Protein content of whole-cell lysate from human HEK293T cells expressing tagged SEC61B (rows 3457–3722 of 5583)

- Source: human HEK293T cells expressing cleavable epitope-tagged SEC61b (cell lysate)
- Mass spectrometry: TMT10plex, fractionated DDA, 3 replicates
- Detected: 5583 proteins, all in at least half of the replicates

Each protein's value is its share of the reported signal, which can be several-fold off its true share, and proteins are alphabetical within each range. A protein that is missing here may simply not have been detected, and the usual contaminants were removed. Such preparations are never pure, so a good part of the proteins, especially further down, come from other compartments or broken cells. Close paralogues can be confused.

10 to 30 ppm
Gene name	Name	Usual location
ABHD10	Palmitoyl-protein thioesterase ABHD10, mitochondrial	mitochondrion
ACTR6	Actin-related protein 6	cytoplasm and cytoskeleton
ACY1	Aminoacylase-1	cytoplasm
ADCY9	Adenylate cyclase type 9	cell membrane
ADGRL2	Adhesion G protein-coupled receptor L2	postsynaptic cell membrane
AFF4	AF4/FMR2 family member 4	nucleus and chromosome
AGGF1	Angiogenic factor with G patch and FHA domains 1	cytoplasm and secreted
AGPAT4	1-acyl-sn-glycerol-3-phosphate acyltransferase delta	endoplasmic reticulum
AKAP13	A-kinase anchor protein 13	cytoplasm and cytosol
ALKBH4	Alpha-ketoglutarate-dependent dioxygenase alkB homolog 4	cytoplasm and nucleus
ALYREF	THO complex subunit 4	nucleus and cytoplasm
ANAPC5	Anaphase-promoting complex subunit 5	nucleus and cytoplasm
ANKRD28	Serine/threonine-protein phosphatase 6 regulatory ankyrin repeat subunit A	nucleus and nucleoplasm
ANKZF1	tRNA endonuclease ANKZF1	cytoplasm
ANO10	Anoctamin-10	cell membrane
APPL1	DCC-interacting protein 13-alpha	early endosome membrane and nucleus
ARHGEF11	Rho guanine nucleotide exchange factor 11	cytoplasm and membrane
ARID1B	AT-rich interactive domain-containing protein 1B	nucleus
ARIH2	E3 ubiquitin-protein ligase ARIH2	nucleus and cytoplasm
ARL2BP	ADP-ribosylation factor-like protein 2-binding protein	cytoplasm and mitochondrion
ATG16L1	Autophagy-related protein 16-1	cytoplasm and preautophagosomal structure membrane
ATG2A	Autophagy-related protein 2 homolog A	preautophagosomal structure membrane and lipid droplet
AURKB	Aurora kinase B	nucleus and chromosome
BAIAP2	BAR/IMD domain-containing adapter protein 2	cytoplasm and membrane
BAP1	Ubiquitin carboxyl-terminal hydrolase BAP1	cytoplasm and nucleus
BCL2L12	Bcl-2-like protein 12	
BIRC2	Baculoviral IAP repeat-containing protein 2	cytoplasm and nucleus
BORCS5	BLOC-1-related complex subunit 5	lysosome
C11orf98	Uncharacterized protein C11orf98	
CAMLG	Guided entry of tail-anchored proteins factor CAMLG	endoplasmic reticulum
CBLL1	E3 ubiquitin-protein ligase Hakai	nucleus and nucleoplasm
CCP110	Centriolar coiled-coil protein of 110 kDa	cytoplasm and cytoskeleton
CDC123	Translation initiation factor eIF2 assembly protein	cytoplasm
CDC20	Cell division cycle protein 20 homolog	cytoplasm and cytoskeleton
CENPH	Centromere protein H	nucleus and chromosome
CETN2	Centrin-2	cytoplasm and cytoskeleton
CISD1	CDGSH iron-sulfur domain-containing protein 1	mitochondrion
CIZ1	Cip1-interacting zinc finger protein	nucleus
CKAP2L	Cytoskeleton-associated protein 2-like	cytoplasm and cytoskeleton
CLCN5	H(+)/Cl(-) exchange transporter 5	Golgi and endosome membrane
CLIC4	Chloride intracellular channel protein 4	cytoplasm and cytoskeleton
CNPY2	Protein canopy homolog 2	endoplasmic reticulum
CWC15	Spliceosome-associated protein CWC15 homolog	nucleus
DAAM1	Disheveled-associated activator of morphogenesis 1	cytoplasm and cytoskeleton
DBF4	Protein DBF4 homolog A	nucleus
DDAH2	Putative hydrolase DDAH2	cytoplasm and mitochondrion
DENND4A	C-myc promoter-binding protein	nucleus
DHRS7B	Dehydrogenase/reductase SDR family member 7B	endoplasmic reticulum
DHX33	ATP-dependent RNA helicase DHX33	nucleus and nucleolus
DNM3	Dynamin-3	cytoplasm and cytoskeleton
DNPEP	Aspartyl aminopeptidase	cytoplasm
DOCK4	Dedicator of cytokinesis protein 4	cell membrane and cell projection
EGFR	Epidermal growth factor receptor	cell membrane and endoplasmic reticulum
EIF2B5	Translation initiation factor eIF2B subunit epsilon	cytoplasm and cytosol
ENSA	Alpha-endosulfine	cytoplasm
EP400	E1A-binding protein p400	nucleus
EPHA2	Ephrin type-A receptor 2	cell membrane and cell projection
ERN1	Serine/threonine-protein kinase/endoribonuclease IRE1	endoplasmic reticulum
EXOC7	Exocyst complex component 7	cytoplasm and cytosol
EYA3	Protein phosphatase EYA3	cytoplasm and nucleus
FAM3C	Protein FAM3C	secreted and cytoplasmic vesicle
FAR2	Fatty acyl-CoA reductase 2	peroxisome
FASTKD5	FAST kinase domain-containing protein 5, mitochondrial	mitochondrion
FBXO28	F-box only protein 28	chromosome and centromere
FIG4	Polyphosphoinositide phosphatase	endosome membrane
FLVCR1	Choline/ethanolamine transporter FLVCR1	cell membrane and mitochondrion
FOXRED2	FAD-dependent oxidoreductase domain-containing protein 2	endoplasmic reticulum
FTH1	Ferritin heavy chain	cytoplasm and lysosome
GADD45GIP1	Large ribosomal subunit protein mL64	mitochondrion and nucleus
GFM2	Ribosome-releasing factor 2, mitochondrial	mitochondrion
GK	Glycerol kinase	mitochondrion and nucleus
GLRX5	Glutaredoxin-related protein 5, mitochondrial	mitochondrion
GMPR2	GMP reductase 2	
GOLPH3	Golgi phosphoprotein 3	Golgi and mitochondrion
GTF3C4	General transcription factor 3C polypeptide 4	nucleus
GTPBP3	5-taurinomethyluridine-[tRNA] synthase subunit GTPB3, mitochondrial	mitochondrion and cytoplasm
HAT1	Histone acetyltransferase type B catalytic subunit	nucleus and mitochondrion
HIRIP3	HIRA-interacting protein 3	nucleus
HMCES	Abasic site processing protein HMCES	chromosome
HMGN2	Non-histone chromosomal protein HMG-17	nucleus and cytoplasm
HSPBP1	Hsp70-binding protein 1	
IFT74	Intraflagellar transport protein 74 homolog	cell projection and cilium
IGBP1	Immunoglobulin-binding protein 1	cytoplasm
IGSF3	Immunoglobulin superfamily member 3	membrane
ING5	Inhibitor of growth protein 5	nucleus and chromosome
INTS11	Integrator complex subunit 11	nucleus and cytoplasm
ITGA1	Integrin alpha-1	membrane
JUN	Transcription factor Jun	nucleus
KDM6A	Lysine-specific demethylase 6A	nucleus
KDSR	3-ketodihydrosphingosine reductase	endoplasmic reticulum
KIAA0586	Protein TALPID3	cytoplasm and cytoskeleton
KIAA1671	Uncharacterized protein KIAA1671	
KIF13A	Kinesin-like protein KIF13A	cytoplasm and cytoskeleton
KIF13B	Kinesin-like protein KIF13B	cytoplasm and cytoskeleton
KIF20A	Kinesin-like protein KIF20A	Golgi and cytoplasm
KLHL26	Kelch-like protein 26	
KMT2D	Histone-lysine N-methyltransferase 2D	nucleus
LMAN2L	VIP36-like protein	endoplasmic reticulum and Golgi
LRCH4	Leucine-rich repeat and calponin homology domain-containing protein 4	cell membrane
LRRC8A	Volume-regulated anion channel subunit LRRC8A	cell membrane and lysosome
LRRC8C	Volume-regulated anion channel subunit LRRC8C	cell membrane and endoplasmic reticulum
LSR	Lipolysis-stimulated lipoprotein receptor	cell membrane and cell junction
MAP1S	Microtubule-associated protein 1S	nucleus and cytoplasm
MAP3K4	Mitogen-activated protein kinase kinase kinase 4	cytoplasm and perinuclear region
MASTL	Serine/threonine-protein kinase greatwall	cytoplasm and cytoskeleton
MBTPS1	Membrane-bound transcription factor site-1 protease	endoplasmic reticulum and Golgi
MCC	Colorectal mutant cancer protein	cell membrane and cell projection
MEAF6	Chromatin modification-related protein MEAF6	nucleus and nucleolus
MED12L	Mediator of RNA polymerase II transcription subunit 12-like protein	nucleus
MEMO1	Protein MEMO1	
MEN1	Menin	nucleus
MERTK	Tyrosine-protein kinase Mer	cell membrane
MIB1	E3 ubiquitin-protein ligase MIB1	cytoplasm and cytoskeleton
MICU1	Calcium uptake protein 1, mitochondrial	mitochondrion
MITF	Microphthalmia-associated transcription factor	nucleus and cytoplasm
MKRN1	E3 ubiquitin-protein ligase makorin-1	
MLYCD	Malonyl-CoA decarboxylase, mitochondrial	cytoplasm and mitochondrion
MMTAG2	Multiple myeloma tumor-associated protein 2	
MNAT1	CDK-activating kinase assembly factor MAT1	nucleus
MOB1B	MOB kinase activator 1B	cytoplasm and nucleus
MRPS11	Small ribosomal subunit protein uS11m	mitochondrion
MRPS33	Small ribosomal subunit protein mS33	mitochondrion
MRPS34	Small ribosomal subunit protein mS34	mitochondrion
MTERF4	Transcription termination factor 4, mitochondrial	mitochondrion
MTMR1	Phosphatidylinositol-3-phosphate phosphatase MTMR1	cell membrane and cytoplasm
MTRF1	Peptide chain release factor 1, mitochondrial	mitochondrion
MXRA7	Matrix-remodeling-associated protein 7	membrane
NAPB	Beta-soluble NSF attachment protein	membrane
NAV1	Neuron navigator 1	cytoplasm and cytoskeleton
NBN	Nibrin	nucleus and chromosome
NCOR2	Nuclear receptor corepressor 2	nucleus
NEDD1	Protein NEDD1	cytoplasm and cytoskeleton
NELFCD	Negative elongation factor C/D	nucleus
NIF3L1	NIF3-like protein 1	cytoplasm and nucleus
NOL7	U3 small nucleolar RNA-associated protein NOL7	nucleus and nucleolus
NOPCHAP1	NOP protein chaperone 1	nucleus
NOTCH3	Neurogenic locus notch homolog protein 3	cell membrane and nucleus
NPC1	NPC intracellular cholesterol transporter 1	late endosome membrane and lysosome
NSL1	Kinetochore-associated protein NSL1 homolog	nucleus and chromosome
NSMCE2	E3 SUMO-protein ligase NSE2	nucleus and chromosome
NTHL1	Endonuclease III-like protein 1	nucleus and mitochondrion
NUDT16	U8 snoRNA-decapping enzyme	nucleus and nucleoplasm
ODF2	Outer dense fiber protein 2	cytoplasm and cytoskeleton
OTUD7B	OTU domain-containing protein 7B	cytoplasm and nucleus
PAFAH1B2	Platelet-activating factor acetylhydrolase IB subunit alpha2	cytoplasm
PAIP1	Polyadenylate-binding protein-interacting protein 1	cytoplasm
PALLD	Palladin	cytoplasm and cytoskeleton
PATJ	InaD-like protein	cell junction and tight junction
PATL1	Protein PAT1 homolog 1	cytoplasm and p-body
PATZ1	POZ-, AT hook-, and zinc finger-containing protein 1	nucleus
PAWR	PRKC apoptosis WT1 regulator protein	cytoplasm and nucleus
PCF11	Pre-mRNA cleavage complex 2 protein Pcf11	nucleus
PHACTR2	Phosphatase and actin regulator 2	membrane
PHACTR4	Phosphatase and actin regulator 4	cytoplasm and cell projection
PHF10	PHD finger protein 10	nucleus
PHKG2	Phosphorylase b kinase gamma catalytic chain, liver/testis isoform	
PI4KA	Phosphatidylinositol 4-kinase alpha	cytoplasm and cell membrane
PIK3R4	Phosphoinositide 3-kinase regulatory subunit 4	late endosome and cytoplasmic vesicle
PKP2	Plakophilin-2	nucleus and cell junction
PLA2G4A	Cytosolic phospholipase A2	cytoplasm and Golgi
PLEKHA7	Pleckstrin homology domain-containing family A member 7	cell junction and adherens junction
PMVK	Phosphomevalonate kinase	cytoplasm and cytosol
POLA2	DNA polymerase alpha subunit B	nucleus
PPM1A	Protein phosphatase 1A	nucleus and cytoplasm
PPME1	Protein phosphatase methylesterase 1	
PPP3CB	Serine/threonine-protein phosphatase 2B catalytic subunit beta isoform	cytoplasm
PRIM2	DNA primase large subunit	
PRMT7	Protein arginine N-methyltransferase 7	cytoplasm and cytosol
PSMD10	26S proteasome non-ATPase regulatory subunit 10	cytoplasm and nucleus
PSMG1	Proteasome assembly chaperone 1	cytoplasm and endoplasmic reticulum
PTDSS1	Phosphatidylserine synthase 1	endoplasmic reticulum
PYCR1	Pyrroline-5-carboxylate reductase 1, mitochondrial	mitochondrion
QKI	KH domain-containing RNA-binding protein QKI	nucleus and cytoplasm
RAB21	Ras-related protein Rab-21	endoplasmic reticulum and Golgi
RAB3GAP1	Rab3 GTPase-activating protein catalytic subunit	cytoplasm and endoplasmic reticulum
RABGAP1L	Rab GTPase-activating protein 1-like	cytoplasmic vesicle and early endosome
RABGGTA	Geranylgeranyl transferase type-2 subunit alpha	
RAE1	mRNA export factor RAE1	cytoplasm and nucleus
RBFOX2	RNA binding protein fox-1 homolog 2	nucleus and cytoplasm
RCL1	RNA 3'-terminal phosphate cyclase-like protein	nucleus and nucleolus
RIC8A	Chaperone Ric-8A	cytoplasm and cell cortex
RNF5	E3 ubiquitin-protein ligase RNF5	cell membrane and mitochondrion
RPF1	Ribosome production factor 1	nucleus and nucleolus
RPIA	Ribose-5-phosphate isomerase	
RPP30	Ribonuclease P protein subunit p30	nucleus and nucleolus
RPS19BP1	Active regulator of SIRT1	nucleus and nucleolus
RSBN1L	Lysine-specific demethylase RSBN1L	nucleus
SCYL1	N-terminal kinase-like protein	cytoplasm and cytoskeleton
SEC24B	Protein transport protein Sec24B	cytoplasmic vesicle and copii-coated vesicle membrane
SEH1L	Nucleoporin SEH1	chromosome and centromere
SH3BP4	SH3 domain-binding protein 4	membrane and clathrin-coated pit
SHQ1	Protein SHQ1 homolog	cytoplasm and cytosol
SIPA1L1	Signal-induced proliferation-associated 1-like protein 1	cytoplasm and cytoskeleton
SLC19A1	Reduced folate transporter	cell membrane and apical cell membrane
SLC26A6	Solute carrier family 26 member 6	cell membrane and apical cell membrane
SLC2A1	Solute carrier family 2, facilitated glucose transporter member 1	cell membrane and melanosome
SLC30A1	Proton-coupled zinc antiporter SLC30A1	cell membrane and basolateral cell membrane
SLC35B2	Adenosine 3'-phospho 5'-phosphosulfate transporter 1	Golgi
SLC4A2	Anion exchange protein 2	apical cell membrane and basolateral cell membrane
SLC66A2	Solute carrier family 66 member 2	membrane
SLC7A1	High affinity cationic amino acid transporter 1	cell membrane
SLIT2	Slit homolog 2 protein	secreted
SNRPE	Small nuclear ribonucleoprotein E	cytoplasm and cytosol
SORT1	Sortilin	Golgi and endosome membrane
SPCS3	Signal peptidase complex subunit 3	endoplasmic reticulum
SPG7	Mitochondrial inner membrane m-AAA protease component paraplegin	mitochondrion
SPICE1	Spindle and centriole-associated protein 1	cytoplasm and cytoskeleton
SREK1IP1	Protein SREK1IP1	
STAMBP	STAM-binding protein	nucleus and membrane
STARD3NL	STARD3 N-terminal-like protein	late endosome membrane
STAT5B	Signal transducer and activator of transcription 5B	cytoplasm and nucleus
STBD1	Starch-binding domain-containing protein 1	preautophagosomal structure membrane and endoplasmic reticulum
STEEP1	STING ER exit protein	cytoplasm and endoplasmic reticulum
STXBP1	Syntaxin-binding protein 1	cytoplasm and cytosol
SUPV3L1	ATP-dependent RNA helicase SUPV3L1, mitochondrial	nucleus and mitochondrion
SYAP1	Synapse-associated protein 1	cytoplasm and perinuclear region
TAB1	TGF-beta-activated kinase 1 and MAP3K7-binding protein 1	cytoplasm and cytosol
TARBP1	tRNA (guanosine(18)-2'-O)-methyltransferase TARBP1	
TBCK	TBC domain-containing protein kinase-like protein	cytoplasm and cytoskeleton
TCAF1	TRPM8 channel-associated factor 1	cell membrane
TERF2	Telomeric repeat-binding factor 2	nucleus and chromosome
TFB1M	Dimethyladenosine transferase 1, mitochondrial	mitochondrion
TFE3	Transcription factor E3	cytoplasm and cytosol
THOC1	THO complex subunit 1	nucleus and nucleoplasm
TIMM50	Mitochondrial import inner membrane translocase subunit TIM50	mitochondrion and nucleus
TMED1	Transmembrane emp24 domain-containing protein 1	cell membrane and endoplasmic reticulum
TMEM259	Membralin	endoplasmic reticulum
TMUB1	Transmembrane and ubiquitin-like domain-containing protein 1	membrane and postsynaptic cell membrane
TOMM20	Mitochondrial import receptor subunit TOM20 homolog	mitochondrion
TOP3A	DNA topoisomerase 3-alpha	mitochondrion
TOR1A	Torsin-1A	endoplasmic reticulum and nucleus
TP53RK	EKC/KEOPS complex subunit TP53RK	cytoplasm and nucleus
TPD52L2	Tumor protein D54	
TRAF7	E3 ubiquitin-protein ligase TRAF7	cytoplasmic vesicle and cytoplasm
TRAIP	E3 ubiquitin-protein ligase TRAIP	nucleus and nucleoplasm
TTC13	Tetratricopeptide repeat protein 13	
TTC28	Tetratricopeptide repeat protein 28	cytoplasm and cytoskeleton
TUBG1	Tubulin gamma-1 chain	cytoplasm and cytoskeleton
TUBGCP4	Gamma-tubulin complex component 4	cytoplasm and cytoskeleton
TXNL4A	Thioredoxin-like protein 4A	nucleus
TYSND1	Peroxisomal leader peptide-processing protease	peroxisome
U2AF1L4	Splicing factor U2AF 26 kDa subunit	nucleus and cytoplasm
UACA	Uveal autoantigen with coiled-coil domains and ankyrin repeats	nucleus and cytoplasm
UBAC2	Ubiquitin-associated domain-containing protein 2	endoplasmic reticulum
UBE2C	Ubiquitin-conjugating enzyme E2 C	
UBE2Q1	Ubiquitin-conjugating enzyme E2 Q1	nucleus and cell projection
UCK2	Uridine-cytidine kinase 2	
USF2	Upstream stimulatory factor 2	nucleus
USP22	Ubiquitin carboxyl-terminal hydrolase 22	nucleus and cytoplasm
USP47	Ubiquitin carboxyl-terminal hydrolase 47	cytoplasm
VPS25	Vacuolar protein-sorting-associated protein 25	cytoplasm and endosome membrane
WASH6P	WAS protein family homolog 6	early endosome membrane and recycling endosome membrane
WDCP	WD repeat and coiled-coil-containing protein	
WDR5	WD repeat-containing protein 5	nucleus
WDR62	WD repeat-containing protein 62	nucleus and cytoplasm
YRDC	Threonylcarbamoyl-AMP synthase	cytoplasm and mitochondrion
ZBTB24	Zinc finger and BTB domain-containing protein 24	nucleus
ZCRB1	Zinc finger CCHC-type and RNA-binding motif-containing protein 1	nucleus and nucleoplasm
ZFYVE26	Zinc finger FYVE domain-containing protein 26	cytoplasm and cytoskeleton
ZNF286A	Zinc finger protein 286A	nucleus
ZNF354A	Zinc finger protein 354A	nucleus
ZNF512B	Zinc finger protein 512B	nucleus
ZNF770	Zinc finger protein 770	nucleus
ZNF771	Zinc finger protein 771	nucleus
ZNFX1	NFX1-type zinc finger-containing protein 1	mitochondrion and cytoplasm
ZYX	Zyxin	cytoplasm and cytoskeleton